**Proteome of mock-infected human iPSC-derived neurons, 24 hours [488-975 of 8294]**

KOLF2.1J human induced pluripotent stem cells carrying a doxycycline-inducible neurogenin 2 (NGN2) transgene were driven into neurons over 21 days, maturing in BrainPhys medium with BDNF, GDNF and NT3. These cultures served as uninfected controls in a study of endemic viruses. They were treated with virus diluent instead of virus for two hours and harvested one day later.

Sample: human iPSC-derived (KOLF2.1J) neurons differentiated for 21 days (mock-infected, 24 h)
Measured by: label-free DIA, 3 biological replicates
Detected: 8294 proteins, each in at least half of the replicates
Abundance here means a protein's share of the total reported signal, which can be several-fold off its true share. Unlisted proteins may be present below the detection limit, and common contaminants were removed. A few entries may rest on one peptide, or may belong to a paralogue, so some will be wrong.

Rank,Gene,Abundance (ppm)
488,TOMM22,280
489,GLRX3,280
490,SNRNP70,280
491,RARS1,280
492,UBE2V1,280
493,DNM1L,280
494,MARS1,280
495,RPS24,280
496,SPTAN1,280
497,ELAVL2,280
498,TARDBP,270
499,DARS1,270
500,PGLS,270
501,TRA2B,270
502,PSMC6,270
503,RPL35,270
504,RPL17,270
505,ELAVL1,270
506,CKAP4,270
507,NRAS/HRAS,270
508,PRPS1L1/PRPS2/PRPS1,270
509,YBX1/YBX3/YBX2,270
510,ATAT1,270
511,VPS26A,260
512,DYNLL1/DYNLL2,260
513,RPL38,260
514,RPL34,260
515,SHMT2,260
516,DDAH2,260
517,YARS1,260
518,RPS27L/RPS27,260
519,TALDO1,260
520,ACADM,260
521,AASDHPPT,260
522,ATP6V1H,260
523,PAK2,260
524,PSMB4,260
525,ATP2B1/ATP2B4,260
526,HDGFL3,260
527,PSMC4,260
528,CADM3,260
529,NDUFA13,260
530,TMOD2,250
531,TOMM40,250
532,GNAS,250
533,ATP5ME,250
534,HNRNPAB,250
535,GET3,250
536,PPP1R7,250
537,SND1,250
538,CPE,250
539,TXN,250
540,SNRPD2,250
541,SET/SETSIP,250
542,PSMD11,250
543,PSMC2,250
544,SSR4,250
545,TMED10,250
546,RUVBL2,250
547,OXSR1,250
548,SLC25A24,250
549,SEPTIN2,240
550,CAMK2B,240
551,PDHB,240
552,CLASP2,240
553,SLC25A12,240
554,SSB,240
555,CPNE1,240
556,NCDN,240
557,FN3K,240
558,ECHS1,240
559,BCAT1,240
560,TMED9,240
561,RUVBL1,240
562,FABP3,240
563,KIF2A,240
564,IARS1,240
565,AHSA1,240
566,NNT,240
567,SEC22B,240
568,TOP2B,240
569,NARS1,240
570,PCMT1,240
571,PSAT1,240
572,ATIC,240
573,HMGB3,240
574,ENOPH1,240
575,SNAP91,240
576,ZC2HC1A,240
577,RAB18,230
578,ALYREF,230
579,NAGK,230
580,FARSB,230
581,NACA,230
582,WARS1,230
583,AARS1,230
584,ATP8A1,230
585,LRRC59,230
586,EIF4A3,230
587,NUTF2,230
588,FKBP4,230
589,RAB6B,230
590,RTCB,230
591,COX4I1,230
592,SFXN3,230
593,PRKDC,230
594,TOMM70,230
595,PSMA3,230
596,ANXA5,230
597,VARS1,230
598,CNTFR,230
599,RPS20,230
600,CD200,230
601,NECAP1,220
602,CTNND2,220
603,CTNNA2/CTNNA1,220
604,MAPK8,220
605,CNN3,220
606,PPP3CB/PPP3CA/PPP3CC,220
607,SLC3A2,220
608,HINT1,220
609,CRIP2,220
610,SLC25A1,220
611,HSPH1,220
612,UBE2M,220
613,RPL36,220
614,CTPS1/CTPS2,220
615,P4HB,220
616,ATP6V1C1,220
617,IGF2BP3,220
618,GDAP1,220
619,PREP,220
620,TMEM97,220
621,RPS17,220
622,CORO1B,220
623,DDX1,220
624,PPA2,220
625,NUDT3,210
626,PSMD12,210
627,FARSA,210
628,SNCA,210
629,FDFT1,210
630,APMAP,210
631,CSE1L,210
632,STX1B,210
633,NDUFA9,210
634,ACP1,210
635,GSTM3,210
636,RAB33B,210
637,NPTN,210
638,SYN1,210
639,NDUFB10,210
640,NAP1L1,210
641,ATXN10,210
642,LRRC47,210
643,MAP2K6,210
644,SV2A,210
645,TNPO1,210
646,TMED2,210
647,CFL2,210
648,FYN/SRC/YES1,210
649,NOVA1,210
650,SAFB,210
651,HMGCS1,210
652,NOP58,200
653,DDX3X/DDX3Y,200
654,GNAZ,200
655,PSMD13,200
656,CAT,200
657,ACTR1B,200
658,CSK,200
659,SSBP1,200
660,PSMB1,200
661,SURF4,200
662,CYFIP2,200
663,SLC25A13,200
664,PPME1,200
665,SERBP1,200
666,UQCRC1,200
667,MAPK1,200
668,SRP9,200
669,LRPPRC,200
670,PRKAR2A,200
671,GNAI1,200
672,HDGF,200
673,SNRPG/SNRPGP15,200
674,PSMD1,200
675,STRAP,200
676,PLCG1,200
677,DDX6,200
678,HADHA,200
679,ARL8B,200
680,PSMB3,200
681,NDUFS2,200
682,GPHN,200
683,SRM,200
684,NES,200
685,PDIA4,200
686,LUC7L2,200
687,TARS3/TARS1,200
688,NDUFS3,200
689,PSMA5,190
690,SFXN1,190
691,GNAI3,190
692,PLXNA4,190
693,PRAF2,190
694,SCCPDH,190
695,PSMB5,190
696,RPN2,190
697,PSMD3,190
698,RPL5,190
699,PPP3CA,190
700,MYADM,190
701,NDUFA4,190
702,INS/INS-IGF2,190
703,VPS26B,190
704,UQCRFS1/UQCRFS1P1,190
705,EPB41L3,190
706,SLC25A22,180
707,PLPPR1,180
708,GSTO1,180
709,DTD1,180
710,PPP1CB,180
711,TXNDC17,180
712,XPO1,180
713,SEPTIN9,180
714,PA2G4,180
715,RBM4B/RBM4,180
716,PPP2R5D,180
717,CADPS,180
718,PAICS,180
719,PSMA2,180
720,ME2,180
721,G6PD,180
722,ETF1,180
723,EHD3/EHD1,180
724,PTBP2,180
725,PRMT5,180
726,CASP3,180
727,GSK3A/GSK3B,180
728,EIF4G2,180
729,PSMD14,180
730,PAK1,180
731,SNX12,180
732,MCTS1,180
733,QDPR,180
734,CMAS,180
735,HMGA2,180
736,TP53BP1,180
737,SYT11,180
738,CNRIP1,170
739,CORO7,170
740,IGF2BP2,170
741,BLVRA,170
742,HSD17B12,170
743,ATP1B3,170
744,CSTB,170
745,CASK,170
746,DHX15,170
747,DCTN1,170
748,HNRNPH2,170
749,FBLL1,170
750,UQCRC2,170
751,WDR47,170
752,OGDH,170
753,IMMT,170
754,CENPV,170
755,DLD,170
756,MYH9,170
757,XPNPEP1,170
758,KARS1,170
759,SYNGR3,170
760,CORO2B,170
761,LRRK1,170
762,LMNB2,170
763,VPS4A,170
764,RPS19,170
765,RDH11,170
766,COPB1,170
767,EIF3CL/EIF3C,170
768,APRT,170
769,DENR,170
770,GART,160
771,SNRPB,160
772,TXNRD1,160
773,ECH1,160
774,LMAN2,160
775,STOML2,160
776,CDK5,160
777,EIF4E,160
778,BASP1,160
779,NUDT21,160
780,NDUFS1,160
781,UBE2I,160
782,ARFGEF1,160
783,IMPDH2,160
784,CBX5,160
785,NDUFS7,160
786,PEPD,160
787,PABPC4,160
788,RAB8A/RAB8B,160
789,PARP1,160
790,SAP18,160
791,COPB2,160
792,YKT6,160
793,PRKRA,160
794,NEGR1,160
795,HARS1/HARS2,160
796,RNPS1,160
797,U2AF1,160
798,CTNND1,160
799,LANCL2,160
800,SNRPD1,160
801,PDAP1,160
802,NCKAP1,160
803,TMEM167A,160
804,ELAVL3,160
805,HDHD2,160
806,TMEM30A,160
807,FXR1,160
808,SAR1A,160
809,CKAP5,160
810,UBE2L3/UBE2L5,160
811,SUCLG1,160
812,ARF6,160
813,SOD1,150
814,PCYOX1,150
815,RPL19,150
816,ACSL4,150
817,DNAJA2,150
818,KPNA3,150
819,DYNC1LI2,150
820,EIF3A,150
821,MINK1/MAP4K4/TNIK,150
822,SH3BGRL3,150
823,ETFB,150
824,PIN1,150
825,RANBP1,150
826,BZW2,150
827,SH3BGRL,150
828,CSNK2A3/CSNK2A1,150
829,UGP2,150
830,ARCN1,150
831,PSMD6,150
832,ITGB1,150
833,EEF1B2,150
834,ERP29,150
835,OPA1,150
836,PPIL1,150
837,CEP170,150
838,ATP6V1G1,150
839,OSBPL8,150
840,DYNC1I2,150
841,SUGT1,150
842,PIP4K2B,150
843,RPS21,150
844,CCAR2,150
845,PSPC1,150
846,UBE2D3/UBE2D2,150
847,MPDU1,150
848,ATP6AP1,140
849,MYO18A,140
850,PTPN1,140
851,OCIAD2,140
852,DHCR7,140
853,MVD,140
854,PCBP3,140
855,SYNJ1,140
856,DYNLRB1,140
857,NEDD4L,140
858,ALDOC,140
859,RAP1GDS1,140
860,NUDC,140
861,GSR,140
862,AGPAT1,140
863,GAA,140
864,PFKL,140
865,ADISSP,140
866,IPO7,140
867,RAB3B,140
868,RO60,140
869,SNRPA1,140
870,LPCAT1,140
871,DDB1,140
872,ELOC,140
873,DPP3,140
874,VPS29,140
875,LYPLA1,140
876,CLIC4,140
877,SF3B1,140
878,SAMM50,140
879,HIP1,140
880,BCAM,140
881,NAPA,140
882,MAGOH/MAGOHB,140
883,PPP2R2A,140
884,CPNE3,140
885,NCAM2,140
886,CBFB,140
887,FBXO2,140
888,VCL,140
889,HNRNPLL,140
890,NAP1L4,140
891,GNA13,140
892,LANCL1,140
893,RHOB,140
894,CAMK2G,140
895,LSAMP,140
896,CDIPT,140
897,HDAC2,140
898,CAB39L/CAB39,140
899,NFASC,140
900,SMS,140
901,AKR1E2,140
902,RBM8A,140
903,DBNL,140
904,PSMD7,140
905,PRPF19,140
906,CACYBP,140
907,GATD3,140
908,EBP,140
909,APEH,140
910,AP1M1,140
911,OGA,140
912,ENDOD1,130
913,CNP,130
914,ERP44,130
915,ATP6V0C,130
916,REEP5,130
917,LCMT1,130
918,FSD1,130
919,PABPN1/PABPN1L,130
920,NDRG4,130
921,LSS,130
922,COX6C,130
923,MTHFD1,130
924,RAP2C/RAP2B/RAP2A,130
925,MAP2K2/MAP2K1,130
926,STMN2,130
927,MYO1B,130
928,ATP2A2,130
929,LYPLA2,130
930,DNAJA1,130
931,PRKG1,130
932,EPRS1,130
933,SERPINH1,130
934,SLC2A3/SLC2A14,130
935,TMEFF1,130
936,CSDE1,130
937,SRSF11,130
938,PHYHIPL,130
939,NMT1,130
940,COX5B,130
941,BSG,130
942,QPRT,130
943,CRTAC1,130
944,MTPN,130
945,GNG2,130
946,CLASP1,130
947,CASP6,130
948,PLCXD3,130
949,UBFD1,130
950,HNRNPUL1,130
951,SLC7A5,130
952,HADHB,130
953,NDUFS4,130
954,LMAN1,130
955,KPNA6,130
956,MAP1A,130
957,WDR77,130
958,EIF2S1,130
959,UQCR10,130
960,UGGT1,130
961,GPS1,130
962,COPS3,130
963,MARK2,130
964,RAB5A,130
965,VTA1,130
966,PLPPR3,130
967,TFG,130
968,H1-10,120
969,MAP2K4,120
970,EIF4B,120
971,MYG1,120
972,COPZ1,120
973,GPX1,120
974,TMEM33,120
975,AP1G1,120